== Whole-cell proteome of Synechocystis sp. PCC 6803 wild type and orthocaspase knock-out, with and without hydrogen peroxide [1-229 of 1609] ==

Cells of the unicellular cyanobacterium Synechocystis sp. PCC 6803 were grown photoautotrophically in BG-11 medium under continuous light. Wild-type cells were sampled alongside a knock-out in which the single orthocaspase gene (sll0148) was disrupted with a kanamycin resistance cassette, each either untreated or exposed to 3.5 mM hydrogen peroxide for one hour. The orthocaspase is a prokaryotic caspase homologue that lacks the catalytic histidine–cysteine dyad and is thought to be proteolytically inactive. The profile pools all four conditions, and the lysate was cleared of insoluble material by high-speed centrifugation before digestion.

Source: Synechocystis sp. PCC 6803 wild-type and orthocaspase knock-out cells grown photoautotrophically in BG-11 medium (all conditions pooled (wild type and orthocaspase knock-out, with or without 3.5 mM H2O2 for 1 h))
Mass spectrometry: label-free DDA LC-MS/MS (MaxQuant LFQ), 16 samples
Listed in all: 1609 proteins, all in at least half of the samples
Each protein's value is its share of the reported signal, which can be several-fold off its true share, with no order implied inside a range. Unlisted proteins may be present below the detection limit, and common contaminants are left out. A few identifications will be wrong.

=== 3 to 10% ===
cpcA C-phycocyanin alpha subunit [Q54715]
cpcB C-phycocyanin beta subunit [Q54714]
tuf Elongation factor Tu [P74227]

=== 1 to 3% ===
apcA Allophycocyanin alpha chain [Q01951]
apcB Allophycocyanin beta chain [Q01952]
apcE Phycobiliprotein ApcE [Q55544]
atpA ATP synthase subunit alpha [P27179]
atpD ATP synthase subunit beta [P26527]
cbbL Ribulose bisphosphate carboxylase large chain [P54205]
cpcC1 Phycobilisome 32.1 kDa linker polypeptide, phycocyanin-associated, rod 1 [P73203]
cpcC2 Phycobilisome 32.1 kDa linker polypeptide, phycocyanin-associated, rod 2 [P73204]
cpcG Phycobilisome rod-core linker polypeptide CpcG [P73093]
groEL1 Chaperonin GroEL 1 [Q05972]
psaA Photosystem I P700 chlorophyll a apoprotein A1 [P29254]
psaB Photosystem I P700 chlorophyll a apoprotein A2 [P29255]
psaD Photosystem I reaction center subunit II [P19569]

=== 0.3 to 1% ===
amiC Negative aliphatic amidase regulator [P74390]
BAA17379 Thioredoxin domain-containing protein [P73348]
BAA18375 Aminotran_5 domain-containing protein [P74281]
BAA18526 SpoVT-AbrB domain-containing protein [P74426]
cbbS Ribulose bisphosphate carboxylase small subunit [P54206]
ccmK1 Carboxysome shell protein CcmK1 [P72760]
ccmK2 Carboxysome shell protein CcmK2 [P72761]
ccmM Carboxysome assembly protein CcmM [P72758]
clpC UVR domain-containing protein [Q55662]
cmpA Bicarbonate-binding protein CmpA [Q55460]
cpcD Phycobilisome 8.9 kDa linker polypeptide, phycocyanin-associated, rod [P73202]
dnaK2 Chaperone protein DnaK2 [P22358]
eno Enolase [P77972]
fbaA Fructose-bisphosphate aldolase class 2 [Q55664]
fusA Elongation factor G 1 [P28371]
gap2 Glyceraldehyde-3-phosphate dehydrogenase 2 [P80505]
glnA Glutamine synthetase [P77961]
groEL2 Chaperonin GroEL 2 [P22034]
groES Co-chaperonin GroES [Q05971]
hofG General secretion pathway protein G [P73704]
ilvC Ketol-acid reductoisomerase (NADP(+)) [P29107]
lexA Transcription regulator LexA [P73722]
nrtA Nitrate/nitrite binding protein NrtA [P73452]
petE Plastocyanin [P21697]
petH Ferredoxin--NADP reductase [Q55318]
pgk Phosphoglycerate kinase [P74421]
pnp Polyribonucleotide nucleotidyltransferase [P72659]
psaC Photosystem I iron-sulfur center [P32422]
psaE Photosystem I reaction center subunit IV [P12975]
psaF Photosystem I reaction center subunit III [P29256]
psaL Photosystem I reaction center subunit XI [P37277]
psbA2 Photosystem II protein D1 2 [P16033]
psbB Photosystem II CP47 reaction center protein [P05429]
psbC Photosystem II CP43 reaction center protein [P09193]
psbD Photosystem II D2 protein [P09192]
psbO Photosystem II extrinsic protein O [P10549]
psbV Photosystem II extrinsic protein V [Q55013]
rplF Large ribosomal subunit protein uL6 [P73306]
rps1A Small ribosomal subunit protein bS1A [P73530]
rpsB Small ribosomal subunit protein uS2 [P74071]
rpsC Small ribosomal subunit protein uS3 [P73314]
rpsE Small ribosomal subunit protein uS5 [P73304]
serA D-3-phosphoglycerate dehydrogenase [P73821]
sll1621 Peroxiredoxin sll1621 [P73728]
slr1513 Membrane-associated protein slr1513 [P73954]
slr1963 Orange carotenoid-binding protein [P74102]
slr2094 D-fructose 1,6-bisphosphatase class 2/sedoheptulose 1,7-bisphosphatase [P73922]
tktA Transketolase [P73282]
trxA Thioredoxin [P52231]

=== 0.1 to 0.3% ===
ahcY Adenosylhomocysteinase [P74008]
apcC Phycobilisome 7.8 kDa linker polypeptide, allophycocyanin-associated, core [Q01950]
apcD Allophycocyanin subunit alpha-B [P72870]
apcF Allophycocyanin subunit beta-18 [P74551]
argG Argininosuccinate synthase [P77973]
atpG ATP synthase gamma chain [P17253]
BAA10310 Slr0476 protein [Q55171]
BAA10427 Biotin_lipoyl_2 domain-containing protein [Q55776]
BAA10534 SpoVT-AbrB domain-containing protein [Q55432]
BAA10872 Slr0552 protein [Q55514]
BAA10875 Transket_pyr domain-containing protein [Q55517]
BAA16707 Slr0244 protein [P72700]
BAA16813 Ssr2998 protein [P72798]
BAA17129 SLH domain-containing protein [P73103]
BAA17449 SLH domain-containing protein [P73409]
BAA17528 Sll1130 protein [P73488]
BAA17597 RRM domain-containing protein [P73557]
BAA17644 Sll1785 protein [P73600]
BAA17647 Slr1852 protein [P73603]
BAA17650 Slr1855 protein [P73606]
BAA17688 PBPb domain-containing protein [P73643]
BAA18013 DUF1400 domain-containing protein [P73946]
BAA18020 Slr1512 protein [P73953]
BAA18221 Sll1873 protein [P74135]
BAA18839 Sll1106 protein [P74720]
carB Carbamoyl phosphate synthase large chain [Q55756]
cpcL Photosystem I-associated linker protein CpcL [P74625]
fabI Enoyl-[acyl-carrier-protein] reductase [NADH] FabI [P73016]
fcl GDP-L-fucose synthase [P72585]
ftsH4 ATP-dependent zinc metalloprotease FtsH 4 [P73437]
fusB Elongation factor G 2 [P74228]
glgC Glucose-1-phosphate adenylyltransferase [P52415]
glmU Bifunctional protein GlmU [Q55504]
glnB Nitrogen regulatory protein P-II [Q55247]
gltB Ferredoxin-dependent glutamate synthase 1 [P55037]
gnd 6-phosphogluconate dehydrogenase, decarboxylating [P52208]
guaB IMPDH domain-containing protein [P73853]
hemB Delta-aminolevulinic acid dehydratase [P77969]
hemE Uroporphyrinogen decarboxylase [P54224]
hpf Ribosome hibernation promotion factor [P74518]
hup DNA-binding protein HU [P73418]
ilvD Dihydroxy-acid dehydratase [P74689]
infB Translation initiation factor IF-2 [P72689]
lpdA Dihydrolipoyl dehydrogenase [P72740]
moeB Rhodanese domain-containing protein [P74344]
natB ANF_receptor domain-containing protein [Q55387]
ndhH NAD(P)H-quinone oxidoreductase subunit H [P27724]
ndhI NAD(P)H-quinone oxidoreductase subunit I [P26525]
ndhK1 NAD(P)H-quinone oxidoreductase subunit K 1 [P19050]
ndhM NAD(P)H-quinone oxidoreductase subunit M [P74338]
ndhN NAD(P)H-quinone oxidoreductase subunit N [P74069]
odhB Dihydrolipoamide acetyltransferase component of pyruvate dehydrogenase complex [P74510]
petA Cytochrome f [P26287]
petC2 Cytochrome b6-f complex iron-sulfur subunit 2 [P26290]
pgi Glucose-6-phosphate isomerase [P52983]
pgm Phosphoglucomutase [P74643]
por Light-dependent protochlorophyllide reductase [Q59987]
prk Phosphoribulokinase [P37101]
psb28 Photosystem II reaction center Psb28 protein [Q55356]
rfbD GDP-mannose 4,6-dehydratase [P72586]
rpe Ribulose-phosphate 3-epimerase [P74061]
rplA Large ribosomal subunit protein uL1 [P36236]
rplB Large ribosomal subunit protein uL2 [P73317]
rplC Large ribosomal subunit protein uL3 [P73320]
rplD Large ribosomal subunit protein uL4 [P73319]
rplE Large ribosomal subunit protein uL5 [P73308]
rplI Large ribosomal subunit protein bL9 [P42352]
rplK Large ribosomal subunit protein uL11 [P36237]
rplM Large ribosomal subunit protein uL13 [P73294]
rplO Large ribosomal subunit protein uL15 [P73303]
rplQ Large ribosomal subunit protein bL17 [P73296]
rplR Large ribosomal subunit protein uL18 [P73305]
rplS Large ribosomal subunit protein bL19 [P36239]
rplU Large ribosomal subunit protein bL21 [P74266]
rplX Large ribosomal subunit protein uL24 [P73309]
rpmA Large ribosomal subunit protein bL27 [P74267]
rpoA DNA-directed RNA polymerase subunit alpha [P73297]
rpoB DNA-directed RNA polymerase subunit beta [P77965]
rpoC2 DNA-directed RNA polymerase subunit beta' [P73334]
rpsD Small ribosomal subunit protein uS4 [P48939]
rpsG Small ribosomal subunit protein uS7 [P74229]
rpsH Small ribosomal subunit protein uS8 [P73307]
rpsI Small ribosomal subunit protein uS9 [P73293]
rpsK Small ribosomal subunit protein uS11 [P73298]
rpsM Small ribosomal subunit protein uS13 [P73299]
rpsQ Small ribosomal subunit protein uS17 [P73311]
rpsS Small ribosomal subunit protein uS19 [P73316]
rpsU Small ribosomal subunit protein bS21 [P48949]
secA Protein translocase subunit SecA [Q55709]
sir Sulfite reductase [ferredoxin] [P72854]
sll0408 Putative thylakoid lumen peptidyl-prolyl cis-trans isomerase sll0408 [Q55118]
sll1021 Flotillin family inner membrane protein sll1021 [P72929]
sll1951 S-layer protein [P73817]
slr1128 Uncharacterized protein slr1128 [P72655]
sodB Superoxide dismutase [Fe] [P77968]
sqdB Epimerase domain-containing protein [P73128]
tal Transaldolase [P72797]
tig Trigger factor [Q55511]
tsf Elongation factor Ts [P74070]

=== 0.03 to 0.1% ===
acnB Aconitate hydratase B [P74582]
aspS Aspartate--tRNA(Asp/Asn) ligase [P73851]
BAA10187 YrdC-like domain-containing protein [Q55667]
BAA10316 CAAD domain-containing protein [Q55176]
BAA16581 Slr0613 protein [P72582]
BAA16820 Sll1665 protein [P72805]
BAA17464 Epimerase domain-containing protein [P73424]
BAA17503 Slr1220 protein [P73463]
BAA17641 NodB homology domain-containing protein [P73597]
BAA17645 Sll1784 protein [P73601]
BAA17649 DJ-1_PfpI domain-containing protein [P73605]
BAA18849 Epimerase domain-containing protein [P74729]
ccmK4 Carboxysome shell protein CcmK4 [P73407]
chlP Geranylgeranyl diphosphate reductase [Q55087]
clpB2 Chaperone protein ClpB 2 [P74361]
cmpC Bicarbonate transport ATP-binding protein CmpC [Q55462]
dapL LL-diaminopimelate aminotransferase [Q55828]
dnaK3 Chaperone protein dnaK3 [P73098]
drgA Protein DrgA [Q55233]
efp Elongation factor P [Q55119]
fabG 3-oxoacyl-[acyl-carrier-protein] reductase [P73574]
ftsH3 ATP-dependent zinc metalloprotease FtsH 3 [P72991]
ftsZ Cell division protein FtsZ [P73456]
futA1 Iron uptake protein A1 [P72827]
gatB Aspartyl/glutamyl-tRNA(Asn/Gln) amidotransferase subunit B [P74215]
gltS Ferredoxin-dependent glutamate synthase 2 [P55038]
gspE General secretion pathway protein E [Q55155]
gyrA DNA gyrase subunit A [Q55738]
hemL Glutamate-1-semialdehyde 2,1-aminomutase [Q55665]
htpG Chaperone protein HtpG [P74702]
ileS Isoleucine--tRNA ligase [P73505]
ilvE Probable branched-chain-amino-acid aminotransferase [P54691]
lig BRCT domain-containing protein [P73196]
metK S-adenosylmethionine synthase [P72871]
ndhJ NAD(P)H-quinone oxidoreductase subunit J [P19125]
ndk Nucleoside diphosphate kinase [P74494]
nusA Transcription termination/antitermination protein NusA [P72688]
pdhA Pyruvate dehydrogenase E1 component subunit alpha [P74490]
pdhB Pyruvate dehydrogenase E1 component subunit beta [P73405]
petB Cytochrome b6 [Q57038]
ppa Inorganic pyrophosphatase [P80507]
prc PDZ domain-containing protein [P73458]
pstS Phosphate-binding protein [Q55199]
purH Bifunctional purine biosynthesis protein PurH [P74741]
pyk2 Pyruvate kinase 2 [P73534]
rne Ribonuclease E [P72656]
rplJ Large ribosomal subunit protein uL10 [P23350]
rplN Large ribosomal subunit protein uL14 [P73310]
rplY Large ribosomal subunit protein bL25 [P73289]
rpmE Large ribosomal subunit protein bL31 [P73292]
rpmI Large ribosomal subunit protein bL35 [P48959]
rpoC1 DNA-directed RNA polymerase subunit gamma [P74177]
rps1b Small ribosomal subunit protein bS1B [P74142]
rpsJ Small ribosomal subunit protein uS10 [P74226]
rpsL Small ribosomal subunit protein uS12 [P74230]
rpsN Small ribosomal subunit protein uS14 [P48944]
rpsP Small ribosomal subunit protein bS16 [P74410]
sat Sulfate adenylyltransferase [P74241]
sll0041 Putative methyl-accepting chemotaxis protein sll0041 [Q55445]
sll0227 Probable peptidyl-prolyl cis-trans isomerase sll0227 [P72704]
sll1735 Uncharacterized protein sll1735 [P73392]
slr1409 WD repeat-containing protein slr1409 [P73594]
ssl2874 Putative regulatory protein ssl2874 [P74607]
topA DNA topoisomerase 1 [P73810]
zwf Glucose-6-phosphate 1-dehydrogenase [P73411]

The most abundant proteins are the light-harvesting phycobilisome components (C-phycocyanin and allophycocyanin subunits with their linker polypeptides), together with photosystem I reaction-centre subunits, ATP synthase and RuBisCO, with carboxysome shell proteins also well represented. This is the signature of a cell built around oxygenic photosynthesis and CO2 fixation. Elongation factor Tu and the GroEL chaperonins also rank near the top, as is usual for bacterial proteomes. Values are each protein's share of the summed intensity, not absolute amounts.